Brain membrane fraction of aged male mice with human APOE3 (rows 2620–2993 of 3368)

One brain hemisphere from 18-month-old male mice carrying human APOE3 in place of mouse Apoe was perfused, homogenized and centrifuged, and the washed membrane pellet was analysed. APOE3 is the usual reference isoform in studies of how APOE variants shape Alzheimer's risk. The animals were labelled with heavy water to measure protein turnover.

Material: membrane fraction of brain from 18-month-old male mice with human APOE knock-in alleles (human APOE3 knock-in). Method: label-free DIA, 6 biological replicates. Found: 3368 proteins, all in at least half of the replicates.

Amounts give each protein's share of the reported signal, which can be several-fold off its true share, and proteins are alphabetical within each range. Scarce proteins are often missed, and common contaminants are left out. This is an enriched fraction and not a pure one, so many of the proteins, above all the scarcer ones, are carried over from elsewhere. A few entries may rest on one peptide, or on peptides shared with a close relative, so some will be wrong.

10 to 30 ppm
Abcf2 (ATP-binding cassette sub-family F member 2); Abhd14b (Putative protein-lysine deacylase ABHD14B): known location: cytoplasm and nucleus; Acaca (Acetyl-CoA carboxylase 1): known location: cytoplasm and cytosol; Acads (Short-chain specific acyl-CoA dehydrogenase, mitochondrial): known location: mitochondrion; Acat2 (Acetyl-CoA acetyltransferase, cytosolic): known location: cytoplasm and cytosol; Acbd3 (Golgi resident protein GCP60): known location: Golgi and mitochondrion; Acbd5 (Acyl-CoA-binding domain-containing protein 5): known location: peroxisome; Ace (Angiotensin-converting enzyme): known location: cell membrane and cytoplasm; Acp6 (Lysophosphatidic acid phosphatase type 6): known location: mitochondrion; Actn3 (Alpha-actinin-3).
Adcy3 (Adenylate cyclase type 3): known location: cell membrane and cell projection; Adgrb2 (Adhesion G protein-coupled receptor B2): known location: cell membrane and secreted; Adgrb3 (Adhesion G protein-coupled receptor B3): known location: cell membrane; Adk (Adenosine kinase): known location: nucleus and cytoplasm; Agap1 (Arf-GAP with GTPase, ANK repeat and PH domain-containing protein 1): known location: cytoplasm; Agfg2 (Arf-GAP domain and FG repeat-containing protein 2); Ahi1 (Jouberin): known location: cytoplasm and cytoskeleton; Aida (Axin interactor, dorsalization-associated protein); Aimp1 (Aminoacyl tRNA synthase complex-interacting multifunctional protein 1): known location: nucleus and cytoplasm; Ak2 (Adenylate kinase 2, mitochondrial): known location: mitochondrion.
Ampd2 (AMP deaminase 2); Anp32e (Acidic leucine-rich nuclear phosphoprotein 32 family member E): known location: cytoplasm and nucleus; Anxa4 (Annexin A4): known location: zymogen granule membrane; Araf (Serine/threonine-protein kinase A-Raf); Arhgap17 (Rho GTPase-activating protein 17): known location: membrane and cytoplasm; Arhgap35 (Rho GTPase-activating protein 35): known location: cytoplasm and cytoskeleton; Arhgef10 (Rho guanine nucleotide exchange factor 10); Arhgef12 (Rho guanine nucleotide exchange factor 12): known location: cytoplasm and membrane; Arxes1 (Adipocyte-related X-chromosome expressed sequence 1): known location: endoplasmic reticulum; Asph (Aspartyl/asparaginyl beta-hydroxylase): known location: endoplasmic reticulum and sarcoplasmic reticulum membrane.
Atp2c1 (Calcium-transporting ATPase type 2C member 1): known location: Golgi; Bag3 (BAG family molecular chaperone regulator 3): known location: nucleus and cytoplasm; Bclaf1 (Bcl-2-associated transcription factor 1): known location: cytoplasm and nucleus; Begain (Brain-enriched guanylate kinase-associated protein): known location: cytoplasm and membrane; Blvra (Biliverdin reductase A): known location: cytoplasm and cytosol; Bpnt2 (Golgi-resident adenosine 3',5'-bisphosphate 3'-phosphatase): known location: Golgi; Btf3l4 (Transcription factor BTF3 homolog 4); Cacnb1 (Voltage-dependent L-type calcium channel subunit beta-1): known location: cell membrane and sarcolemma; Cadps2 (Calcium-dependent secretion activator 2): known location: cytoplasmic vesicle membrane and synapse; Camsap2 (Calmodulin-regulated spectrin-associated protein 2): known location: cytoplasm and cytoskeleton.
Capn2 (Calpain-2 catalytic subunit): known location: cytoplasm and cell membrane; Carhsp1 (Calcium-regulated heat stable protein 1): known location: cytoplasm and p-body; Carmil2 (Capping protein, Arp2/3 and myosin-I linker protein 2): known location: cytoplasm and cytoskeleton; Cars2 (Probable cysteine--tRNA ligase, mitochondrial): known location: mitochondrion; Cbarp (Voltage-dependent calcium channel beta subunit-associated regulatory protein): known location: cytoplasmic vesicle and secretory vesicle; Cbln1 (Cerebellin-1): known location: secreted and postsynaptic cell membrane; Ccdc47 (PAT complex subunit CCDC47): known location: endoplasmic reticulum and rough endoplasmic reticulum membrane; Ccdc88a (Girdin): known location: cell membrane and cytoplasm; Cdc5l (Cell division cycle 5-like protein): known location: nucleus and cytoplasm; Cers1 (Ceramide synthase 1): known location: endoplasmic reticulum.
Cetn2 (Centrin-2): known location: cytoplasm and cytoskeleton; Chid1 (Chitinase domain-containing protein 1): known location: secreted and lysosome; Chl1 (Neural cell adhesion molecule L1-like protein): known location: cell membrane and secreted; Chtop (Chromatin target of PRMT1 protein): known location: nucleus and nucleolus; Clcn6 (H(+)/Cl(-) exchange transporter 6): known location: late endosome membrane; Cldn10 (Claudin-10): known location: cell junction and tight junction; Cldn12 (Claudin-12): known location: cell junction and tight junction; Clint1 (Clathrin interactor 1): known location: cytoplasm and perinuclear region; Clip3 (CAP-Gly domain-containing linker protein 3): known location: cell membrane and cytoplasm; Clpb (Mitochondrial disaggregase): known location: mitochondrion.
Cnih4 (Protein cornichon homolog 4): known location: membrane and endoplasmic reticulum; Cnn3 (Calponin-3); Cnnm1 (Metal transporter CNNM1): known location: cell membrane; Cntn4 (Contactin-4): known location: cell membrane and secreted; Coch (Cochlin): known location: secreted and extracellular space; Col18a1 (Collagen alpha-1(XVIII) chain): known location: secreted and extracellular space; Col6a1 (Collagen alpha-1(VI) chain): known location: secreted and extracellular space; Copg1 (Coatomer subunit gamma-1): known location: cytoplasm and cytosol; Coq7 (NADPH-dependent 3-demethoxyubiquinone 3-hydroxylase, mitochondrial): known location: mitochondrion; Coq8a (Atypical kinase COQ8A, mitochondrial): known location: mitochondrion.
Coro7 (Coronin-7): known location: Golgi and cytoplasmic vesicle; Cox15 (Heme A synthase COX15): known location: mitochondrion; Cox20 (Cytochrome c oxidase assembly protein COX20, mitochondrial): known location: mitochondrion; Cpeb2 (Cytoplasmic polyadenylation element-binding protein 2): known location: cytoplasm; Cpne9 (Copine-9); Crtac1 (Cartilage acidic protein 1): known location: secreted and extracellular space; Cstb (Cystatin-B): known location: cytoplasm; Cyp2d11 (Cytochrome P450 2D11): known location: endoplasmic reticulum and microsome membrane; Cyria (CYFIP-related Rac1 interactor A): known location: membrane; D1Pas1 (Putative ATP-dependent RNA helicase Pl10).
Ddrgk1 (DDRGK domain-containing protein 1): known location: endoplasmic reticulum; Dnajb14 (DnaJ homolog subfamily B member 14): known location: endoplasmic reticulum and nucleus; Dock10 (Dedicator of cytokinesis protein 10): known location: nucleus and cytoplasm; Dock7 (Dedicator of cytokinesis protein 7): known location: cell projection and axon; Drg2 (Developmentally-regulated GTP-binding protein 2): known location: nucleus and cytoplasm; Dzank1 (Double zinc ribbon and ankyrin repeat-containing protein 1): known location: cytoplasm and cytoskeleton; Ecpas (Proteasome adapter and scaffold protein ECM29): known location: endoplasmic reticulum and endosome; Ehbp1 (EH domain-binding protein 1): known location: cytoplasm and membrane; Ehd2 (EH domain-containing protein 2): known location: cell membrane and membrane; Eif1 (Eukaryotic translation initiation factor 1): known location: cytoplasm.
Eif2a (Eukaryotic translation initiation factor 2A); Eif2s2 (Eukaryotic translation initiation factor 2 subunit 2): known location: cytoplasm and cytosol; Eif3c (Eukaryotic translation initiation factor 3 subunit C): known location: cytoplasm; Eif3d (Eukaryotic translation initiation factor 3 subunit D): known location: cytoplasm; Eif4e (Eukaryotic translation initiation factor 4E): known location: cytoplasm and p-body; Eif4g2 (Eukaryotic translation initiation factor 4 gamma 2); Eif6 (Eukaryotic translation initiation factor 6): known location: cytoplasm and nucleus; Emc10 (ER membrane protein complex subunit 10): known location: secreted and endoplasmic reticulum; Enah (Protein enabled homolog): known location: cytoplasm and cytoskeleton; Eprs1 (Bifunctional glutamate/proline--tRNA ligase): known location: cytoplasm and cytosol.
Erg28 (Ergosterol biosynthetic protein 28 homolog): known location: endoplasmic reticulum; Erp44 (Endoplasmic reticulum resident protein 44): known location: endoplasmic reticulum; Extl2 (Exostosin-like 2): known location: endoplasmic reticulum; Faim2 (Protein lifeguard 2): known location: cell membrane and membrane raft; Fam171b (Protein FAM171B): known location: cytoplasmic granule and membrane; Fam98a (Protein FAM98A); Fdps (Farnesyl pyrophosphate synthase): known location: cytoplasm; Fdxr (NADPH:adrenodoxin oxidoreductase, mitochondrial): known location: mitochondrion; Fgf1 (Fibroblast growth factor 1): known location: secreted and cytoplasm; Fkbp1b (Peptidyl-prolyl cis-trans isomerase FKBP1B): known location: cytoplasm and sarcoplasmic reticulum.
Frmd8 (FERM domain-containing protein 8): known location: cytoplasm and cytosol; Fsd1l (FSD1-like protein); G3bp1 (Ras GTPase-activating protein-binding protein 1): known location: cytoplasm and cytosol; Gabarapl1 (Gamma-aminobutyric acid receptor-associated protein-like 1): known location: cytoplasmic vesicle and autophagosome; Gabra6 (Gamma-aminobutyric acid receptor subunit alpha-6): known location: postsynaptic cell membrane and cell membrane; Gadd45gip1 (Large ribosomal subunit protein mL64): known location: mitochondrion and nucleus; Gcat (2-amino-3-ketobutyrate coenzyme A ligase, mitochondrial): known location: mitochondrion and nucleus; Get4 (Golgi to ER traffic protein 4 homolog): known location: cytoplasm and cytosol; Gfer (FAD-linked sulfhydryl oxidase ALR): known location: mitochondrion; Gjc2 (Gap junction gamma-2 protein): known location: cell membrane and cell junction.
Gmfb (Glia maturation factor beta); Gnl1 (Guanine nucleotide-binding protein-like 1); Gnpda2 (Glucosamine-6-phosphate deaminase 2): known location: cytoplasm; Gorasp2 (Golgi reassembly-stacking protein 2): known location: Golgi and endoplasmic reticulum; Gprin3 (G protein-regulated inducer of neurite outgrowth 3); Grid1 (Glutamate receptor ionotropic, delta-1): known location: postsynaptic cell membrane; Grm4 (Metabotropic glutamate receptor 4): known location: cell membrane; Habp4 (Intracellular hyaluronan-binding protein 4): known location: nucleus and cytoplasm; Hap1 (Huntingtin-associated protein 1): known location: cytoplasm and presynapse; Hebp1 (Heme-binding protein 1): known location: cytoplasm.
Hhatl (Protein-cysteine N-palmitoyltransferase HHAT-like protein): known location: endoplasmic reticulum; Hip1 (Huntingtin-interacting protein 1): known location: cytoplasm and nucleus; Hnrnpf (Heterogeneous nuclear ribonucleoprotein F): known location: nucleus and nucleoplasm; Hnrnpul1 (Heterogeneous nuclear ribonucleoprotein U-like protein 1): known location: nucleus; Hook3 (Protein Hook homolog 3): known location: cytoplasm and cytoskeleton; Il1rapl1 (Interleukin-1 receptor accessory protein-like 1): known location: cell membrane and cytoplasm; Ildr2 (Immunoglobulin-like domain-containing receptor 2): known location: endoplasmic reticulum and cell junction; Impact (Protein IMPACT): known location: cytoplasm; Inpp1 (Inositol polyphosphate 1-phosphatase); Ipo11 (Importin-11): known location: cytoplasm and nucleus.
Ipo9 (Importin-9): known location: cytoplasm and nucleus; Irak3 (Interleukin-1 receptor-associated kinase 3): known location: cytoplasm and nucleus; Itfg1 (T-cell immunomodulatory protein): known location: secreted and membrane; Itsn2 (Intersectin-2): known location: cytoplasm; Jagn1 (Protein jagunal homolog 1): known location: endoplasmic reticulum; Jph3 (Junctophilin-3): known location: cell membrane and endoplasmic reticulum; Kars1 (Lysine--tRNA ligase): known location: cytoplasm and cytosol; Kcmf1 (E3 ubiquitin-protein ligase KCMF1): known location: cytoplasm and late endosome; Kcna4 (Potassium voltage-gated channel subfamily A member 4): known location: cell membrane and cell projection; Kif1a (Kinesin-like protein KIF1A): known location: cytoplasm and cytoskeleton.
Kpna1 (Importin subunit alpha-5): known location: cytoplasm and nucleus; Kpna4 (Importin subunit alpha-3): known location: cytoplasm and nucleus; Krt19 (Keratin, type I cytoskeletal 19); Kyat3 (Kynurenine--oxoglutarate transaminase 3); Lama1 (Laminin subunit alpha-1): known location: secreted and extracellular space; Lamtor3 (Ragulator complex protein LAMTOR3): known location: late endosome membrane; Larp1 (La-related protein 1): known location: cytoplasm and cytoplasmic granule; Lmbrd2 (G-protein coupled receptor-associated protein LMBRD2): known location: cell membrane; Lmtk3 (Serine/threonine-protein kinase LMTK3): known location: membrane and cell projection; Lrrfip1 (Leucine-rich repeat flightless-interacting protein 1): known location: nucleus and cytoplasm.
Lsm12 (Protein LSM12): known location: cytoplasm; Lsm8 (U6 snRNA-associated Sm-like protein LSm8): known location: nucleus; Lta4h (Leukotriene A-4 hydrolase): known location: cytoplasm; Manf (Mesencephalic astrocyte-derived neurotrophic factor): known location: secreted and endoplasmic reticulum; Map2k2 (Dual specificity mitogen-activated protein kinase kinase 2): known location: cytoplasm and membrane; Map7 (Ensconsin): known location: cytoplasm and perinuclear region; Mapk10 (Mitogen-activated protein kinase 10): known location: cytoplasm and membrane; Mapk8 (Mitogen-activated protein kinase 8): known location: cytoplasm and nucleus; Mast1 (Microtubule-associated serine/threonine-protein kinase 1): known location: cell membrane and cytoplasm; Mast3 (Microtubule-associated serine/threonine-protein kinase 3): known location: cytoplasm.
Matk (Megakaryocyte-associated tyrosine-protein kinase): known location: cytoplasm and membrane; Mavs (Mitochondrial antiviral-signaling protein): known location: mitochondrion and peroxisome; Mcee (Methylmalonyl-CoA epimerase, mitochondrial): known location: mitochondrion; Mfn1 (Mitofusin-1): known location: mitochondrion; Mfsd6 (Major facilitator superfamily domain-containing protein 6): known location: membrane; Mgst1 (Microsomal glutathione S-transferase 1): known location: endoplasmic reticulum and mitochondrion; Miga1 (Mitoguardin 1): known location: mitochondrion; Mmab (Corrinoid adenosyltransferase MMAB): known location: mitochondrion; Mms19 (MMS19 nucleotide excision repair protein homolog): known location: nucleus and cytoplasm; Mpdz (Multiple PDZ domain protein): known location: cell membrane and apical cell membrane.
Mrpl14 (Large ribosomal subunit protein uL14m): known location: mitochondrion; Mrpl21 (Large ribosomal subunit protein bL21m): known location: mitochondrion; Mrpl22 (Large ribosomal subunit protein uL22m): known location: mitochondrion; Mrpl37 (Large ribosomal subunit protein mL37): known location: mitochondrion; Mrpl39 (Large ribosomal subunit protein mL39): known location: mitochondrion; Mrpl46 (Large ribosomal subunit protein mL46): known location: mitochondrion; Mrpl55 (Large ribosomal subunit protein mL55): known location: mitochondrion; Mrps14 (Small ribosomal subunit protein uS14m): known location: mitochondrion; Mrps35 (Small ribosomal subunit protein mS35): known location: mitochondrion; Mrtfb (Myocardin-related transcription factor B): known location: nucleus.
Msra (Mitochondrial peptide methionine sulfoxide reductase): known location: mitochondrion and cytoplasm; Mterf2 (Transcription termination factor 2, mitochondrial): known location: mitochondrion; Mtpap (Poly(A) RNA polymerase, mitochondrial): known location: cytoplasm and mitochondrion; Mybbp1a (Myb-binding protein 1A): known location: nucleus and nucleolus; Myl6b (Myosin light chain 6B); Nae1 (NEDD8-activating enzyme E1 regulatory subunit): known location: cell membrane; Napepld (N-acyl-phosphatidylethanolamine-hydrolyzing phospholipase D): known location: Golgi and early endosome membrane; Nat8l (N-acetylaspartate synthetase): known location: cytoplasm and microsome membrane; Nck2 (Cytoplasmic protein NCK2): known location: cytoplasm and endoplasmic reticulum; Niban2 (Protein Niban 2): known location: cytoplasm and cytosol.
Nit1 (Deaminated glutathione amidase): known location: mitochondrion and cytoplasm; Nlgn4l (Neuroligin 4-like): known location: cell membrane and postsynaptic cell membrane; Nos1 (Nitric oxide synthase 1): known location: cell membrane and sarcolemma; Nt5c3a (Cytosolic 5'-nucleotidase 3A): known location: cytoplasm; Nt5e (5'-nucleotidase): known location: cell membrane; Nup210 (Nuclear pore membrane glycoprotein 210): known location: nucleus and nuclear pore complex; Nup85 (Nuclear pore complex protein Nup85): known location: nucleus and nuclear pore complex; Nup93 (Nuclear pore complex protein Nup93): known location: nucleus and nuclear pore complex; Nup98 (Nuclear pore complex protein Nup98-Nup96): known location: nucleus and nuclear pore complex; Olfm2 (Noelin-2): known location: secreted and synapse.
Olfm3 (Noelin-3): known location: secreted and synapse; Ostc (Oligosaccharyltransferase complex subunit OSTC): known location: endoplasmic reticulum and membrane; P2rx7 (P2X purinoceptor 7): known location: cell membrane; Pacsin3 (Protein kinase C and casein kinase II substrate protein 3): known location: cytoplasm and cell membrane; Pak3 (Serine/threonine-protein kinase PAK 3): known location: cytoplasm; Pak5 (Serine/threonine-protein kinase PAK 5): known location: mitochondrion and cytoplasm; Pals1 (Protein PALS1): known location: Golgi and cell membrane; Pam16 (Mitochondrial import inner membrane translocase subunit TIM16): known location: mitochondrion; Parva (Alpha-parvin): known location: cell junction and focal adhesion; Pcyt1b (Choline-phosphate cytidylyltransferase B): known location: endoplasmic reticulum and cytoplasm.
Pdcd5 (Programmed cell death protein 5); Pde1a (Dual specificity calcium/calmodulin-dependent 3',5'-cyclic nucleotide phosphodiesterase 1A): known location: cell projection and cilium; Pde4d (3',5'-cyclic-AMP phosphodiesterase 4D): known location: cytoplasm and membrane; Pds5b (Sister chromatid cohesion protein PDS5 homolog B): known location: nucleus; Pfdn2 (Prefoldin subunit 2): known location: nucleus and cytoplasm; Pi4k2a (Phosphatidylinositol 4-kinase type 2-alpha): known location: Golgi and membrane raft; Pigu (GPI-anchor transamidase component PIGU): known location: endoplasmic reticulum; Pisd (Phosphatidylserine decarboxylase proenzyme, mitochondrial): known location: mitochondrion and cytoplasm; Pitpnm3 (Membrane-associated phosphatidylinositol transfer protein 3): known location: endomembrane system; Plcxd3 (PI-PLC X domain-containing protein 3): known location: cytoplasm.
Plgrkt (Plasminogen receptor (KT)): known location: cell membrane; Plrg1 (Pleiotropic regulator 1): known location: nucleus; Pmpcb (Mitochondrial-processing peptidase subunit beta): known location: mitochondrion; Ppm1l (Protein phosphatase 1L): known location: membrane; Ppp1r2 (Protein phosphatase inhibitor 2); Ppp1r21 (Protein phosphatase 1 regulatory subunit 21): known location: early endosome; Ppp2r2c (Serine/threonine-protein phosphatase 2A 55 kDa regulatory subunit B gamma isoform); Ppp3r2 (Calcineurin subunit B type 2): known location: mitochondrion; Ppp6r2 (Serine/threonine-protein phosphatase 6 regulatory subunit 2): known location: cytoplasm; Prelid3a (PRELI domain containing protein 3A): known location: mitochondrion.
Prkaa1 (5'-AMP-activated protein kinase catalytic subunit alpha-1): known location: cytoplasm and nucleus; Prkag1 (5'-AMP-activated protein kinase subunit gamma-1); Prkcd (Protein kinase C delta type): known location: cytoplasm and perinuclear region; Prpf3 (U4/U6 small nuclear ribonucleoprotein Prp3): known location: nucleus; Prpf6 (Pre-mRNA-processing factor 6): known location: nucleus and nucleoplasm; Prrc2c (Protein PRRC2C): known location: cytoplasm and stress granule; Psmd11 (26S proteasome non-ATPase regulatory subunit 11); Ptpn11 (Tyrosine-protein phosphatase non-receptor type 11): known location: cytoplasm; Ptpn23 (Tyrosine-protein phosphatase non-receptor type 23): known location: nucleus and cytoplasm; Pycr3 (Pyrroline-5-carboxylate reductase 3): known location: cytoplasm.
Qki (KH domain-containing RNA-binding protein QKI): known location: cytoplasm and nucleus; Rab30 (Ras-related protein Rab-30): known location: membrane and Golgi; Rab3gap1 (Rab3 GTPase-activating protein catalytic subunit): known location: cytoplasm and endoplasmic reticulum; Rad21 (Double-strand-break repair protein rad21 homolog): known location: nucleus and chromosome; Rbfox3 (RNA binding protein fox-1 homolog 3): known location: nucleus and cytoplasm; Rbm8a (RNA-binding protein 8A): known location: nucleus and cytoplasm; Rdh13 (Retinol dehydrogenase 13): known location: mitochondrion; Retreg2 (Reticulophagy regulator 2): known location: endoplasmic reticulum; Retreg3 (Reticulophagy regulator 3): known location: endoplasmic reticulum; Rgs8 (Regulator of G-protein signaling 8): known location: cell membrane and membrane.
Rhbdd3 (Rhomboid domain-containing protein 3): known location: membrane; Rhot2 (Mitochondrial Rho GTPase 2): known location: mitochondrion; Ric8a (Chaperone Ric-8A): known location: cytoplasm and cell cortex; Ric8b (Chaperone Ric-8B): known location: cytoplasm and cell cortex; Rmdn1 (Regulator of microtubule dynamics protein 1): known location: cytoplasm and cytoskeleton; Rnf126 (E3 ubiquitin-protein ligase RNF126): known location: cytoplasm and nucleus; Rpl35a (Large ribosomal subunit protein eL33): known location: cytoplasm; Rps21 (Small ribosomal subunit protein eS21): known location: cytoplasm and cytosol; Rragd (Ras-related GTP-binding protein D): known location: cytoplasm and nucleus; Rras (Ras-related protein R-Ras): known location: cell membrane.
S100a10 (Protein S100-A10); S1pr5 (Sphingosine 1-phosphate receptor 5): known location: cell membrane; Sarm1 (NAD(+) hydrolase SARM1): known location: cytoplasm and cell projection; Sars2 (Serine--tRNA ligase, mitochondrial): known location: mitochondrion; Sart1 (U4/U6.U5 tri-snRNP-associated protein 1): known location: nucleus; Sco2 (Protein SCO2 homolog, mitochondrial): known location: mitochondrion; Scrib (Protein scribble homolog): known location: cell membrane and cell junction; Scrn3 (Secernin-3); Scyl1 (N-terminal kinase-like protein): known location: cytoplasm and cytoskeleton; Scyl2 (SCY1-like protein 2): known location: cytoplasmic vesicle and clathrin-coated vesicle.
Sec14l1 (SEC14-like protein 1): known location: cytoplasm and Golgi; Sec14l2 (SEC14-like protein 2): known location: cytoplasm and nucleus; Sec61a2 (Protein transport protein Sec61 subunit alpha isoform 2): known location: endoplasmic reticulum; Seh1l (Nucleoporin SEH1): known location: chromosome and centromere; Sema4b (Semaphorin-4B): known location: membrane; Sema4d (Semaphorin-4D): known location: cell membrane; Serpinb6 (Serpin B6): known location: cytoplasm; Serpine2 (Glia-derived nexin): known location: secreted and extracellular space; Serpinh1 (Serpin H1): known location: endoplasmic reticulum; Sez6l (Seizure 6-like protein): known location: cell membrane and endoplasmic reticulum.
Sf3b6 (Splicing factor 3B subunit 6): known location: nucleus; Sgpl1 (Sphingosine-1-phosphate lyase 1): known location: endoplasmic reticulum; Sh3bgrl (Adapter Sh3bgrl): known location: cytoplasm and cytosol; Shmt2 (Serine hydroxymethyltransferase, mitochondrial): known location: mitochondrion and cytoplasm; Sirt5 (NAD-dependent protein deacylase sirtuin-5, mitochondrial): known location: mitochondrion and cytoplasm; Slc18a2 (Synaptic vesicular amine transporter): known location: cytoplasmic vesicle and secretory vesicle; Slc20a1 (Sodium-dependent phosphate transporter 1): known location: cell membrane; Slc25a20 (Mitochondrial carnitine/acylcarnitine carrier protein): known location: mitochondrion; Slc25a44 (Solute carrier family 25 member 44): known location: mitochondrion; Slc26a6 (Solute carrier family 26 member 6): known location: cell membrane and apical cell membrane.
Slc2a13 (Proton myo-inositol cotransporter): known location: cell membrane; Slc39a6 (Zinc transporter ZIP6): known location: cell membrane and cell projection; Slc4a8 (Electroneutral sodium bicarbonate exchanger 1): known location: cell membrane and apical cell membrane; Slc9a6 (Sodium/hydrogen exchanger 6): known location: endosome membrane and recycling endosome membrane; Slmap (Sarcolemmal membrane-associated protein): known location: cell membrane and sarcolemma; Sltm (SAFB-like transcription modulator): known location: nucleus; Smarca5 (SWI/SNF-related matrix-associated actin-dependent regulator of chromatin subfamily A member 5): known location: nucleus and chromosome; Smarcd1 (SWI/SNF-related matrix-associated actin-dependent regulator of chromatin subfamily D member 1): known location: nucleus; Smarce1 (SWI/SNF-related matrix-associated actin-dependent regulator of chromatin subfamily E member 1): known location: nucleus; Smc3 (Structural maintenance of chromosomes protein 3): known location: nucleus and chromosome.
Smdt1 (Essential MCU regulator, mitochondrial): known location: mitochondrion; Sncg (Gamma-synuclein): known location: cytoplasm and perinuclear region; Snrpf (Small nuclear ribonucleoprotein F): known location: cytoplasm and cytosol; Sntb1 (Beta-1-syntrophin): known location: cell membrane and sarcolemma; Snw1 (SNW domain-containing protein 1): known location: nucleus; Snx4 (Sorting nexin-4): known location: early endosome and early endosome membrane; Sorbs3 (Vinexin): known location: cell junction and focal adhesion; Spata2l (Spermatogenesis-associated protein 2-like protein); Sphk2 (Sphingosine kinase 2): known location: lysosome and cytoplasm; Spryd7 (SPRY domain-containing protein 7).
Sqor (Sulfide:quinone oxidoreductase, mitochondrial): known location: mitochondrion; Srpra (Signal recognition particle receptor subunit alpha): known location: endoplasmic reticulum; Srrm1 (Serine/arginine repetitive matrix protein 1): known location: nucleus; Srrt (Serrate RNA effector molecule homolog): known location: nucleus and nucleoplasm; Ssrp1 (FACT complex subunit SSRP1): known location: nucleus and chromosome; Stam (Signal transducing adapter molecule 1): known location: cytoplasm and early endosome membrane; Stk24 (Serine/threonine-protein kinase 24): known location: cytoplasm and nucleus; Stk26 (Serine/threonine-protein kinase 26): known location: cytoplasm and Golgi; Stt3b (Dolichyl-diphosphooligosaccharide--protein glycosyltransferase subunit STT3B): known location: endoplasmic reticulum; Sugp2 (SURP and G-patch domain-containing protein 2): known location: nucleus.
Sugt1 (Protein SGT1 homolog): known location: cytoplasm and nucleus; Sun2 (SUN domain-containing protein 2): known location: nucleus and endosome membrane; Suox (Sulfite oxidase, mitochondrial): known location: mitochondrion; Tcof1 (Treacle protein): known location: nucleus and nucleolus; Tcp11l1 (T-complex protein 11-like protein 1); Tesc (Calcineurin B homologous protein 3): known location: nucleus and cytoplasm; Tex2 (Testis-expressed protein 2): known location: endoplasmic reticulum and nucleus; Tgm2 (Protein-glutamine gamma-glutamyltransferase 2): known location: cytoplasm and cytosol; Th (Tyrosine 3-monooxygenase): known location: cytoplasm and perinuclear region; Timm10 (Mitochondrial import inner membrane translocase subunit Tim10): known location: mitochondrion.
Timm23 (Mitochondrial import inner membrane translocase subunit Tim23): known location: mitochondrion; Tm9sf4 (Transmembrane 9 superfamily member 4): known location: membrane and Golgi; Tmcc2 (Transmembrane and coiled-coil domains protein 2): known location: endoplasmic reticulum; Tmem143 (Transmembrane protein 143): known location: membrane; Tmem177 (Transmembrane protein 177): known location: mitochondrion; Tmem43 (Transmembrane protein 43): known location: endoplasmic reticulum and nucleus; Tmem94 (Transmembrane protein 94): known location: endoplasmic reticulum; Tnc (Tenascin): known location: secreted and extracellular space; Tnpo3 (Transportin-3): known location: nucleus and cytoplasm; Tomm34 (Mitochondrial import receptor subunit TOM34): known location: cytoplasm and mitochondrion.
Trappc2 (Trafficking protein particle complex subunit 2): known location: cytoplasm and perinuclear region; Trappc9 (Trafficking protein particle complex subunit 9): known location: Golgi and endoplasmic reticulum; Trmt112 (Multifunctional methyltransferase subunit TRM112-like protein): known location: nucleus and nucleoplasm; Tsc1 (Hamartin): known location: lysosome and cytoplasm; Tsc2 (Tuberin): known location: lysosome and cytoplasm; Ttc19 (Tetratricopeptide repeat protein 19, mitochondrial): known location: mitochondrion; Tubgcp3 (Gamma-tubulin complex component 3): known location: cytoplasm and cytoskeleton; Ube2j1 (Ubiquitin-conjugating enzyme E2 J1): known location: endoplasmic reticulum; Ube3c (Ubiquitin-protein ligase E3C); Ubl3 (Ubiquitin-like protein 3): known location: cell membrane.
Ubp1 (Upstream-binding protein 1): known location: nucleus; Ubtf (Nucleolar transcription factor 1): known location: nucleus and nucleolus; Ubxn4 (UBX domain-containing protein 4): known location: endoplasmic reticulum and nucleus; Uchl3 (Ubiquitin carboxyl-terminal hydrolase isozyme L3): known location: cytoplasm; Uchl5 (Ubiquitin carboxyl-terminal hydrolase isozyme L5): known location: cytoplasm and nucleus; Ugt8 (2-hydroxyacylsphingosine 1-beta-galactosyltransferase): known location: membrane and endoplasmic reticulum; Upf1 (Regulator of nonsense transcripts 1): known location: cytoplasm and p-body; Usp39 (Ubiquitin carboxyl-terminal hydrolase 39): known location: nucleus; Vamp7 (Vesicle-associated membrane protein 7): known location: cytoplasmic vesicle and secretory vesicle membrane; Vps33a (Vacuolar protein sorting-associated protein 33A): known location: cytoplasmic vesicle and late endosome membrane.
Washc2 (WASH complex subunit 2): known location: early endosome membrane and cell membrane; Wnk4 (Serine/threonine-protein kinase WNK4): known location: cell junction and tight junction; Zfhx4 (Zinc finger homeobox protein 4): known location: nucleus; Zfyve1 (Zinc finger FYVE domain-containing protein 1): known location: Golgi and endoplasmic reticulum.